Putative cytoskeleton associated protein (C4B63_76g22) in Trypanosoma cruzi

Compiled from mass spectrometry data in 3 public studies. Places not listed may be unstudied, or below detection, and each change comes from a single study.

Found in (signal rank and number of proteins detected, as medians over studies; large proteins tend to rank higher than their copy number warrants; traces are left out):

* cultured cells (Trypanosoma cruzi with Rattus norvegicus) | rank 50 of 3100 (1 study)
* trypomastigotes | rank 130 of 2300 (1 study)
* cultured cells | rank 160 of 3200 (1 study)

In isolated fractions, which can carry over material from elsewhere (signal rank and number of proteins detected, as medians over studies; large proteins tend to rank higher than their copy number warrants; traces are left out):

* cultured cells, soluble fraction | rank 140 of 2000 (1 study)

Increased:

* metacyclic trypomastigotes vs epimastigotes, in Trypanosoma cruzi Sylvio X10 metacyclic trypomastigotes purified from culture vs Trypanosoma cruzi Sylvio X10 epimastigotes from axenic culture: 1.9× (n=4)
* amastigotes vs epimastigotes, in Trypanosoma cruzi Sylvio X10 amastigotes purified from infected H9-C2 cardiomyocyte cultures vs Trypanosoma cruzi Sylvio X10 epimastigotes from axenic culture: 2× (n=4)
* cell-derived trypomastigotes vs epimastigotes, in Trypanosoma cruzi Sylvio X10 cell culture-derived trypomastigotes from infected H9-C2 cardiomyocyte cultures vs Trypanosoma cruzi Sylvio X10 epimastigotes from axenic culture: 1.4× (n=4)